# Polyadenylate-binding protein (LOC100780329) in Glycine max

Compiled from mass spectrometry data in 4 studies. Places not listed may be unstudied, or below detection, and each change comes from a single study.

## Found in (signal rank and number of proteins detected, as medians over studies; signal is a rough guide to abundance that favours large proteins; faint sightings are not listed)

* tofu — #270 of 1300 (1 study)
* alternative protein food — #520 of 4300 (1 study)
* leaf — #590 of 1900 (1 study)
* miso (microbial community with Glycine max) — #530 of 1200 (1 study)
* radicle — #1400 of 3100 (1 study)